**FTN_0275 – Uncharacterized protein, Francisella tularensis [A0Q4L8]**

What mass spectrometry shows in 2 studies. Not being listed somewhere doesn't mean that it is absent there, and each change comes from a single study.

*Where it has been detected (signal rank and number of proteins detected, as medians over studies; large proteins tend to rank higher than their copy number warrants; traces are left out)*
- cultured cells	rank 420 of 1300 (1 study)

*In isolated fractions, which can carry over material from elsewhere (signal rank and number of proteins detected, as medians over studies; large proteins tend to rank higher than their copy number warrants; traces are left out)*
- cultured cells, membranes	rank 140 of 1100 (1 study)

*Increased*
- membrane-enriched fraction of Francisella tularensis subsp. novicida U112 cultures; lpxD1 null mutant vs wild type, both at 25 °C: 2.1x (n=3)